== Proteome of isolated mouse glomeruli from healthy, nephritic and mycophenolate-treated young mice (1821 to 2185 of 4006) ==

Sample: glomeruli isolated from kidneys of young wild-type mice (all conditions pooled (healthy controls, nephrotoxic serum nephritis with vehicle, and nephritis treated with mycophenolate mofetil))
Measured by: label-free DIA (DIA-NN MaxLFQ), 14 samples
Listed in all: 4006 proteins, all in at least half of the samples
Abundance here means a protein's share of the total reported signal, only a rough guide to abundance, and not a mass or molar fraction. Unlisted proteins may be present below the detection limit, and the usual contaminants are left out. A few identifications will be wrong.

Chmp1a (Charged multivesicular body protein 1a): 55 ppm; Araf (Serine/threonine-protein kinase A-Raf): 55 ppm; Zc2hc1a (Zinc finger C2HC domain-containing protein 1A): 55 ppm; Nop53 (Ribosome biogenesis protein NOP53): 55 ppm; Ndufaf7 (Protein arginine methyltransferase NDUFAF7, mitochondrial): 55 ppm; Supt5h (Transcription elongation factor SPT5): 55 ppm; Pah (Phenylalanine-4-hydroxylase): 55 ppm; Papss2 (Bifunctional 3'-phosphoadenosine 5'-phosphosulfate synthase 2): 55 ppm; Slc12a4 (Solute carrier family 12 member 4): 54 ppm; Add3 (Gamma-adducin): 54 ppm; Dcaf8 (DDB1- and CUL4-associated factor 8): 54 ppm; Sae1 (SUMO-activating enzyme subunit 1): 54 ppm; Prpf40a (Pre-mRNA-processing factor 40 homolog A): 54 ppm; Trim25 (E3 ubiquitin/ISG15 ligase TRIM25): 54 ppm; Lims1 (LIM and senescent cell antigen-like-containing domain protein 1): 54 ppm; Slc6a8 (Sodium- and chloride-dependent creatine transporter 1): 54 ppm; Strip1 (Striatin-interacting protein 1): 54 ppm; Nxf1 (Nuclear RNA export factor 1): 54 ppm; Myo5b (Unconventional myosin-Vb): 54 ppm; Eif1a/Eif1ax (Eukaryotic translation initiation factor 1A): 54 ppm; Prodh2 (Hydroxyproline dehydrogenase): 54 ppm; Rp2 (Protein XRP2): 54 ppm; Commd7 (COMM domain-containing protein 7): 54 ppm.
Tom1l2 (TOM1-like protein 2): 54 ppm; Rnps1 (RNA-binding protein with serine-rich domain 1): 54 ppm; Smarce1 (SWI/SNF-related matrix-associated actin-dependent regulator of chromatin subfamily E member 1): 54 ppm; Nfs1 (Cysteine desulfurase): 54 ppm; G6pdx (Glucose-6-phosphate 1-dehydrogenase X): 54 ppm; Etf1 (Eukaryotic peptide chain release factor subunit 1): 53 ppm; Aadat (Kynurenine/alpha-aminoadipate aminotransferase, mitochondrial): 53 ppm; Pcmt1 (Protein-L-isoaspartate(D-aspartate) O-methyltransferase): 53 ppm; Cdc5l (Cell division cycle 5-like protein): 53 ppm; Hars2 (Histidine--tRNA ligase, mitochondrial): 53 ppm; Pcyox1 (Prenylcysteine oxidase 1): 53 ppm; Csk (Tyrosine-protein kinase CSK): 53 ppm; Ddx46 (Probable ATP-dependent RNA helicase DDX46): 53 ppm; Eps15l1 (Epidermal growth factor receptor substrate 15-like 1): 53 ppm; Atp6v1g3 (V-type proton ATPase subunit G 3): 53 ppm; Arl3 (ADP-ribosylation factor-like protein 3): 53 ppm; Irgm1 (Immunity-related GTPase family M protein 1): 53 ppm; Pef1 (Peflin): 53 ppm; Ergic3 (Endoplasmic reticulum-Golgi intermediate compartment protein 3): 53 ppm; Kctd12 (BTB/POZ domain-containing protein KCTD12): 53 ppm; F13a1 (Coagulation factor XIII A chain): 53 ppm; Dnajc19 (Mitochondrial import inner membrane translocase subunit TIM14): 53 ppm; Ddx41 (Probable ATP-dependent RNA helicase DDX41): 53 ppm.
Mark2 (Serine/threonine-protein kinase MARK2): 53 ppm; Dnm1l (Dynamin-1-like protein): 53 ppm; Slc26a1 (Sulfate anion transporter 1): 53 ppm; Mras (Ras-related protein M-Ras): 53 ppm; Ca14 (Carbonic anhydrase 14): 53 ppm; Rbm10 (RNA-binding protein 10): 53 ppm; Pdzd8 (PDZ domain-containing protein 8): 53 ppm; Psmd12 (26S proteasome non-ATPase regulatory subunit 12): 52 ppm; Itpr3 (Inositol 1,4,5-trisphosphate-gated calcium channel ITPR3): 52 ppm; Golga2 (Golgin subfamily A member 2): 52 ppm; Rhot2 (Mitochondrial Rho GTPase 2): 52 ppm; Sdc4 (Syndecan-4): 52 ppm; Gldc (Glycine dehydrogenase (decarboxylating), mitochondrial): 52 ppm; Plxnb1 (Plexin-B1): 52 ppm; Rps15 (Small ribosomal subunit protein uS19): 52 ppm; Ace2 (Angiotensin-converting enzyme 2): 52 ppm; Xpnpep1 (Xaa-Pro aminopeptidase 1): 52 ppm; Ppp1r9b (Neurabin-2): 52 ppm; Snx1 (Sorting nexin-1): 52 ppm; Plod3 (Multifunctional procollagen lysine hydroxylase and glycosyltransferase LH3): 52 ppm; Htra2 (Serine protease HTRA2, mitochondrial): 52 ppm; Calcrl (Calcitonin gene-related peptide type 1 receptor): 52 ppm; Blvrb (Flavin reductase (NADPH)): 52 ppm.
Itsn2 (Intersectin-2): 52 ppm; Ppp6c (Serine/threonine-protein phosphatase 6 catalytic subunit): 52 ppm; Wdr18 (WD repeat-containing protein 18): 51 ppm; Kyat3 (Kynurenine--oxoglutarate transaminase 3): 51 ppm; Pals1 (Protein PALS1): 51 ppm; Glo1 (Lactoylglutathione lyase): 51 ppm; Rock1 (Rho-associated protein kinase 1): 51 ppm; Cyp4a10 (Cytochrome P450 4A10): 51 ppm; Strn3 (Striatin-3): 51 ppm; Mrpl28 (Large ribosomal subunit protein bL28m): 51 ppm; Rela (Transcription factor p65): 51 ppm; Cstb (Cystatin-B): 51 ppm; Ddx42 (ATP-dependent RNA helicase DDX42): 51 ppm; Pdk2 ([Pyruvate dehydrogenase (acetyl-transferring)] kinase isozyme 2, mitochondrial): 51 ppm; Esam (Endothelial cell-selective adhesion molecule): 51 ppm; Eif5 (Eukaryotic translation initiation factor 5): 51 ppm; Atp6v1f (V-type proton ATPase subunit F): 51 ppm; Mtnd1 (NADH-ubiquinone oxidoreductase chain 1): 51 ppm; Usp7 (Ubiquitin carboxyl-terminal hydrolase 7): 51 ppm; Tomm20 (Mitochondrial import receptor subunit TOM20 homolog): 51 ppm; Ago2 (Protein argonaute-2): 50 ppm; Arl8a (ADP-ribosylation factor-like protein 8A): 50 ppm; Col3a1 (Collagen alpha-1(III) chain): 50 ppm.
Ethe1 (Persulfide dioxygenase ETHE1, mitochondrial): 50 ppm; Yme1l1 (ATP-dependent zinc metalloprotease YME1L1): 50 ppm; Exoc2 (Exocyst complex component 2): 50 ppm; Prelp (Prolargin): 50 ppm; Prkar1a (cAMP-dependent protein kinase type I-alpha regulatory subunit): 50 ppm; Mrps31 (Small ribosomal subunit protein mS31): 50 ppm; Me1 (NADP-dependent malic enzyme): 50 ppm; S100a1 (Protein S100-A1): 50 ppm; Adss2 (Adenylosuccinate synthetase isozyme 2): 50 ppm; Echdc3 (Enoyl-CoA hydratase domain-containing protein 3, mitochondrial): 50 ppm; Ppid (Peptidyl-prolyl cis-trans isomerase D): 50 ppm; Pcyt1a (Choline-phosphate cytidylyltransferase A): 50 ppm; Slfn5 (Schlafen family member 5): 50 ppm; Plxna1 (Plexin-A1): 50 ppm; Cox7b (Cytochrome c oxidase subunit 7B, mitochondrial): 50 ppm; Dmac2l (ATP synthase subunit s, mitochondrial): 50 ppm; Fasn (Fatty acid synthase): 50 ppm; Hao2 (2-Hydroxyacid oxidase 2): 50 ppm; Nectin2 (Nectin-2): 50 ppm; Safb2 (Scaffold attachment factor B2): 50 ppm; Ptprb (Receptor-type tyrosine-protein phosphatase beta): 50 ppm; Tomm40l (Mitochondrial import receptor subunit TOM40B): 50 ppm; Zc3h15 (Zinc finger CCCH domain-containing protein 15): 49 ppm.
Pdzk1ip1 (PDZK1-interacting protein 1): 49 ppm; Tgfbr2 (TGF-beta receptor type-2): 49 ppm; Chd6 (Chromodomain-helicase-DNA-binding protein 6): 49 ppm; Mpp7 (MAGUK p55 subfamily member 7): 49 ppm; Arhgap17 (Rho GTPase-activating protein 17): 49 ppm; Col18a1 (Collagen alpha-1(XVIII) chain): 49 ppm; Gdi1 (Rab GDP dissociation inhibitor alpha): 49 ppm; Plcb3 (1-phosphatidylinositol 4,5-bisphosphate phosphodiesterase beta-3): 49 ppm; Golga7 (Golgin subfamily A member 7): 49 ppm; Mia2 (Melanoma inhibitory activity protein 2): 49 ppm; Gas2 (Growth arrest-specific protein 2): 49 ppm; Erlec1 (Endoplasmic reticulum lectin 1): 49 ppm; Pogz (Pogo transposable element with ZNF domain): 49 ppm; Pcnp (PEST proteolytic signal-containing nuclear protein): 49 ppm; Snrpc (U1 small nuclear ribonucleoprotein C): 49 ppm; Mbnl1 (Muscleblind-like protein 1): 49 ppm; Tmem126a (Transmembrane protein 126A): 49 ppm; Caprin1 (Caprin-1): 49 ppm; Ppp1cc (Serine/threonine-protein phosphatase PP1-gamma catalytic subunit): 49 ppm; Efhd2 (EF-hand domain-containing protein D2): 49 ppm; Phgdh (D-3-phosphoglycerate dehydrogenase): 48 ppm; Lyrm4 (LYR motif-containing protein 4): 48 ppm; Slc4a1 (Band 3 anion transport protein): 48 ppm.
Sipa1 (Signal-induced proliferation-associated protein 1): 48 ppm; Cept1 (Choline/ethanolaminephosphotransferase 1): 48 ppm; Ebna1bp2 (Probable rRNA-processing protein EBP2): 48 ppm; Eif3a (Eukaryotic translation initiation factor 3 subunit A): 48 ppm; Coa3 (Cytochrome c oxidase assembly factor 3 homolog, mitochondrial): 48 ppm; Arhgef15 (Rho guanine nucleotide exchange factor 15): 48 ppm; Srprb (Signal recognition particle receptor subunit beta): 48 ppm; Rps10 (Small ribosomal subunit protein eS10): 48 ppm; Faf2 (FAS-associated factor 2): 48 ppm; Ndufaf2 (NADH dehydrogenase [ubiquinone] 1 alpha subcomplex assembly factor 2): 48 ppm; Creld1 (Protein disulfide isomerase Creld1): 48 ppm; Eps8l2 (Epidermal growth factor receptor kinase substrate 8-like protein 2): 48 ppm; Dock1 (Dedicator of cytokinesis protein 1): 48 ppm; Pfkm (ATP-dependent 6-phosphofructokinase, muscle type): 48 ppm; Surf4 (Surfeit locus protein 4): 48 ppm; Adgrl2 (Adhesion G protein-coupled receptor L2): 48 ppm; Ccdc93 (Coiled-coil domain-containing protein 93): 48 ppm; Galnt2 (Polypeptide N-acetylgalactosaminyltransferase 2): 48 ppm; Tm9sf2 (Transmembrane 9 superfamily member 2): 48 ppm; Nes (Nestin): 48 ppm; Psmd8 (26S proteasome non-ATPase regulatory subunit 8): 47 ppm; Coro1a (Coronin-1A): 47 ppm; Rps15a (Small ribosomal subunit protein uS8): 47 ppm.
Ncoa5 (Nuclear receptor coactivator 5): 47 ppm; Usp14 (Ubiquitin carboxyl-terminal hydrolase 14): 47 ppm; Nmt1 (Glycylpeptide N-tetradecanoyltransferase 1): 47 ppm; Nptn (Neuroplastin): 47 ppm; Drg1 (Developmentally-regulated GTP-binding protein 1): 47 ppm; Rab3a (Ras-related protein Rab-3A): 47 ppm; Trip12 (E3 ubiquitin-protein ligase TRIP12): 47 ppm; Trappc11 (Trafficking protein particle complex subunit 11): 47 ppm; Hmga1 (High mobility group protein HMG-I/HMG-Y): 47 ppm; Mob4 (MOB-like protein phocein): 47 ppm; Alox5ap (Arachidonate 5-lipoxygenase-activating protein): 47 ppm; Eci3 (Enoyl-CoA delta isomerase 3, peroxisomal): 47 ppm; Clu (Clusterin): 47 ppm; Atp2b4 (Plasma membrane calcium-transporting ATPase 4): 47 ppm; Stat3 (Signal transducer and activator of transcription 3): 47 ppm; Myef2 (Myelin expression factor 2): 47 ppm; Uchl1 (Ubiquitin carboxyl-terminal hydrolase isozyme L1): 47 ppm; Ldhd (Probable D-lactate dehydrogenase, mitochondrial): 46 ppm; Mrpl19 (Large ribosomal subunit protein bL19m): 46 ppm; Larp1 (La-related protein 1): 46 ppm; Adck1 (AarF domain-containing protein kinase 1): 46 ppm; Cyp51a1 (Lanosterol 14-alpha demethylase): 46 ppm; Hexb (Beta-hexosaminidase subunit beta): 46 ppm.
Hmgn5 (High mobility group nucleosome-binding domain-containing protein 5): 46 ppm; Fxr1 (RNA-binding protein FXR1): 46 ppm; Psma5 (Proteasome subunit alpha type-5): 46 ppm; Tpt1 (Translationally-controlled tumor protein): 46 ppm; Ftl1 (Ferritin light chain 1): 46 ppm; Inpp5k (Inositol polyphosphate 5-phosphatase K): 46 ppm; Preb (Guanine nucleotide-exchange factor SEC12): 46 ppm; Coq6 (Ubiquinone biosynthesis monooxygenase COQ6, mitochondrial): 46 ppm; Gstt3 (Glutathione S-transferase theta-3): 46 ppm; Nqo2 (Ribosyldihydronicotinamide dehydrogenase [quinone]): 46 ppm; Myl2 (Myosin regulatory light chain 2, ventricular/cardiac muscle isoform): 46 ppm; Ptpn1 (Tyrosine-protein phosphatase non-receptor type 1): 46 ppm; Itprid2 (Protein ITPRID2): 46 ppm; Cemip2 (Cell surface hyaluronidase): 46 ppm; Cenpv (Centromere protein V): 46 ppm; Gpc6 (Glypican-6): 45 ppm; Pgls (6-phosphogluconolactonase): 45 ppm; Pqbp1 (Polyglutamine-binding protein 1): 45 ppm; C1qb (Complement C1q subcomponent subunit B): 45 ppm; Tmem245 (Transmembrane protein 245): 45 ppm; Fabp5 (Fatty acid-binding protein 5): 45 ppm; Pla2r1 (Secretory phospholipase A2 receptor): 45 ppm; Sh3glb1 (Endophilin-B1): 45 ppm.
Msi2 (RNA-binding protein Musashi homolog 2): 45 ppm; Adrm1 (Proteasomal ubiquitin receptor ADRM1): 45 ppm; Nat8f1 (N-acetyltransferase 8F1): 45 ppm; Capza1 (F-actin-capping protein subunit alpha-1): 44 ppm; Gcnt1 (Beta-1,3-galactosyl-O-glycosyl-glycoprotein beta-1,6-N-acetylglucosaminyltransferase): 44 ppm; Prpf4 (U4/U6 small nuclear ribonucleoprotein Prp4): 44 ppm; Hook3 (Protein Hook homolog 3): 44 ppm; Atp6v0a1 (V-type proton ATPase 116 kDa subunit a 1): 44 ppm; Arid1a (AT-rich interactive domain-containing protein 1A): 44 ppm; Hsph1 (Heat shock protein 105 kDa): 44 ppm; Snrpa1 (U2 small nuclear ribonucleoprotein A'): 44 ppm; Slc30a9 (Proton-coupled zinc antiporter SLC30A9, mitochondrial): 44 ppm; Ifngr1 (Interferon gamma receptor 1): 44 ppm; Ppp1r21 (Protein phosphatase 1 regulatory subunit 21): 44 ppm; Exosc5 (Exosome complex component RRP46): 44 ppm; Arpin (Arpin): 44 ppm; Ssbp1 (Single-stranded DNA-binding protein, mitochondrial): 44 ppm; Lifr (Leukemia inhibitory factor receptor): 44 ppm; Vps36 (Vacuolar protein-sorting-associated protein 36): 44 ppm; Abraxas2 (BRISC complex subunit Abraxas 2): 44 ppm; Afg1l (AFG1-like ATPase): 44 ppm; Safb (Scaffold attachment factor B1): 43 ppm; Rapgef3 (Rap guanine nucleotide exchange factor 3): 43 ppm.
Pgm2 (Phosphopentomutase): 43 ppm; Lmbrd2 (G-protein coupled receptor-associated protein LMBRD2): 43 ppm; Man1b1 (Endoplasmic reticulum mannosyl-oligosaccharide 1,2-alpha-mannosidase): 43 ppm; Smim12 (Small integral membrane protein 12): 43 ppm; Acsl5 (Long-chain-fatty-acid--CoA ligase 5): 43 ppm; Vps13c (Intermembrane lipid transfer protein VPS13C): 43 ppm; Ccdc51 (Mitochondrial potassium channel): 43 ppm; Hprt1 (Hypoxanthine-guanine phosphoribosyltransferase): 43 ppm; Parvb (Beta-parvin): 43 ppm; Arhgef12 (Rho guanine nucleotide exchange factor 12): 43 ppm; Srsf9 (Serine/arginine-rich splicing factor 9): 43 ppm; Nudt5 (ADP-sugar pyrophosphatase): 43 ppm; Pi4k2a (Phosphatidylinositol 4-kinase type 2-alpha): 43 ppm; Atl2 (Atlastin-2): 43 ppm; Hycc2 (Hyccin 2): 43 ppm; Oit3 (Oncoprotein-induced transcript 3 protein): 43 ppm; Ddi2 (Protein DDI1 homolog 2): 43 ppm; Cdc37 (Hsp90 co-chaperone Cdc37): 43 ppm; Phldb2 (Pleckstrin homology-like domain family B member 2): 43 ppm; Hmgb2 (High mobility group protein B2): 42 ppm; Tmed5 (Transmembrane emp24 domain-containing protein 5): 42 ppm; Isoc2a (Isochorismatase domain-containing protein 2A): 42 ppm; Pgap1 (GPI inositol-deacylase): 42 ppm.
Mrps23 (Small ribosomal subunit protein mS23): 42 ppm; Klc1 (Kinesin light chain 1): 42 ppm; Sf1 (Splicing factor 1): 42 ppm; Nup214 (Nuclear pore complex protein Nup214): 42 ppm; Arrb1 (Beta-arrestin-1): 42 ppm; Pum3 (Pumilio homolog 3): 42 ppm; Saraf (Store-operated calcium entry-associated regulatory factor): 42 ppm; Zc3h11a (Zinc finger CCCH domain-containing protein 11A): 42 ppm; Cgnl1 (Cingulin-like protein 1): 42 ppm; Ilf2 (Interleukin enhancer-binding factor 2): 42 ppm; Dnajc9 (DnaJ homolog subfamily C member 9): 42 ppm; Akr1c21 (Aldo-keto reductase family 1 member C21): 42 ppm; Ces1e (Carboxylesterase 1E): 42 ppm; Sec23ip (SEC23-interacting protein): 42 ppm; Sirt5 (NAD-dependent protein deacylase sirtuin-5, mitochondrial): 42 ppm; Naga (Alpha-N-acetylgalactosaminidase): 42 ppm; Myh1 (Myosin-1): 42 ppm; Cnpy3 (Protein canopy homolog 3): 42 ppm; Sptlc2 (Serine palmitoyltransferase 2): 42 ppm; Vti1b (Vesicle transport through interaction with t-SNAREs homolog 1B): 42 ppm; Mrpl21 (Large ribosomal subunit protein bL21m): 42 ppm; Exoc3 (Exocyst complex component 3): 42 ppm; Map4k4 (Mitogen-activated protein kinase kinase kinase kinase 4): 42 ppm.
Txnl1 (Thioredoxin-like protein 1): 42 ppm; Acot8 (Acyl-coenzyme A thioesterase 8): 42 ppm; Niban2 (Protein Niban 2): 42 ppm; Vrk1 (Serine/threonine-protein kinase VRK1): 42 ppm; Ola1 (Obg-like ATPase 1): 42 ppm; Ide (Insulin-degrading enzyme): 42 ppm; Uso1 (General vesicular transport factor p115): 41 ppm; Wbp11 (WW domain-binding protein 11): 41 ppm; Ap3d1 (AP-3 complex subunit delta-1): 41 ppm; Appl1 (DCC-interacting protein 13-alpha): 41 ppm; Igf1r (Insulin-like growth factor 1 receptor): 41 ppm; Caskin2 (Caskin-2): 41 ppm; Plxdc2 (Plexin domain-containing protein 2): 41 ppm; C1ra (Complement C1r-A subcomponent): 41 ppm; Tcerg1 (Transcription elongation regulator 1): 41 ppm; Fam107b (Protein FAM107B): 41 ppm; Tsg101 (Tumor susceptibility gene 101 protein): 41 ppm; Sp3 (Transcription factor Sp3): 41 ppm; Sike1 (Suppressor of IKBKE 1): 41 ppm; Sart3 (Spliceosome associated factor 3, U4/U6 recycling protein): 41 ppm; Gnpda1 (Glucosamine-6-phosphate deaminase 1): 41 ppm; Lnpk (Endoplasmic reticulum junction formation protein lunapark): 41 ppm; Ppp4r3a (Serine/threonine-protein phosphatase 4 regulatory subunit 3A): 41 ppm.
Rbm17 (Splicing factor 45): 41 ppm; Rab4a (Ras-related protein Rab-4A): 41 ppm; Pgrmc2 (Membrane-associated progesterone receptor component 2): 41 ppm; Mrps28 (Small ribosomal subunit protein bS1m): 41 ppm; Arhgef16 (Rho guanine nucleotide exchange factor 16): 41 ppm; Ppp1r2 (Protein phosphatase inhibitor 2): 41 ppm; Snx27 (Sorting nexin-27): 41 ppm; Wars2 (Tryptophan--tRNA ligase, mitochondrial): 41 ppm; Dhx30 (ATP-dependent RNA helicase DHX30): 41 ppm; Mrps11 (Small ribosomal subunit protein uS11m): 41 ppm; Mmaa (Methylmalonic aciduria type A homolog, mitochondrial): 41 ppm; Git1 (ARF GTPase-activating protein GIT1): 41 ppm; Tmem33 (Transmembrane protein 33): 40 ppm; Ror1 (Inactive tyrosine-protein kinase transmembrane receptor ROR1): 40 ppm; Tnpo1 (Transportin-1): 40 ppm; Atrx (Transcriptional regulator ATRX): 40 ppm; Ppic (Peptidyl-prolyl cis-trans isomerase C): 40 ppm; Inf2 (Inverted formin-2): 40 ppm; Pspc1 (Paraspeckle component 1): 40 ppm; Tgfb1i1 (Transforming growth factor beta-1-induced transcript 1 protein): 40 ppm; Acot12 (Acetyl-coenzyme A thioesterase): 40 ppm; Ppm1h (Protein phosphatase 1H): 40 ppm; Fdxr (NADPH:adrenodoxin oxidoreductase, mitochondrial): 40 ppm.
Pfn2 (Profilin-2): 40 ppm; Ube2l3 (Ubiquitin-conjugating enzyme E2 L3): 40 ppm; Wrnip1 (ATPase WRNIP1): 40 ppm; Rae1 (mRNA export factor): 40 ppm; Dip2b (Disco-interacting protein 2 homolog B): 40 ppm; Lap3 (Cytosol aminopeptidase): 40 ppm; Sp100 (Nuclear autoantigen Sp-100): 39 ppm; Pawr (PRKC apoptosis WT1 regulator protein): 39 ppm; Supv3l1 (ATP-dependent RNA helicase SUPV3L1, mitochondrial): 39 ppm; Map7d1 (MAP7 domain-containing protein 1): 39 ppm; Arhgef2 (Rho guanine nucleotide exchange factor 2): 39 ppm; Afap1l1 (Actin filament-associated protein 1-like 1): 39 ppm; Ireb2 (Iron-responsive element-binding protein 2): 39 ppm; Tmtc3 (Protein O-mannosyl-transferase TMTC3): 39 ppm; Pmpcb (Mitochondrial-processing peptidase subunit beta): 39 ppm; Pmm2 (Phosphomannomutase 2): 39 ppm; Rpl18 (Large ribosomal subunit protein eL18): 39 ppm; Pon3 (Serum paraoxonase/lactonase 3): 39 ppm; Mrpl18 (Large ribosomal subunit protein uL18m): 39 ppm; Micu2 (Calcium uptake protein 2, mitochondrial): 39 ppm; Myl11 (Myosin regulatory light chain 11): 39 ppm; Kdsr (3-ketodihydrosphingosine reductase): 39 ppm; Rab3b (Ras-related protein Rab-3B): 39 ppm.
Eps15 (Epidermal growth factor receptor substrate 15): 39 ppm; Mpst (3-mercaptopyruvate sulfurtransferase): 39 ppm; Gca (Grancalcin): 39 ppm; Nop2 (28S rRNA (cytosine-C(5))-methyltransferase): 39 ppm; Smchd1 (Structural maintenance of chromosomes flexible hinge domain-containing protein 1): 39 ppm; Apob (Apolipoprotein B-100): 39 ppm; Washc4 (WASH complex subunit 4): 39 ppm; Apeh (Acylamino-acid-releasing enzyme): 39 ppm; Pisd (Phosphatidylserine decarboxylase proenzyme, mitochondrial): 39 ppm; L2hgdh (L-2-hydroxyglutarate dehydrogenase, mitochondrial): 39 ppm; Clpp (ATP-dependent Clp protease proteolytic subunit, mitochondrial): 39 ppm; D17h6s53e (Uncharacterized protein C6orf47 homolog): 39 ppm; Mboat2 (Membrane-bound glycerophospholipid O-acyltransferase 2): 39 ppm; Ssr3 (Translocon-associated protein subunit gamma): 39 ppm; Mcm4 (DNA replication licensing factor MCM4): 39 ppm; Csnk1d (Casein kinase I isoform delta): 39 ppm; Seh1l (Nucleoporin SEH1): 39 ppm; Rangap1 (Ran GTPase-activating protein 1): 38 ppm; Ipo5 (Importin-5): 38 ppm; Abhd14b (Putative protein-lysine deacylase ABHD14B): 38 ppm.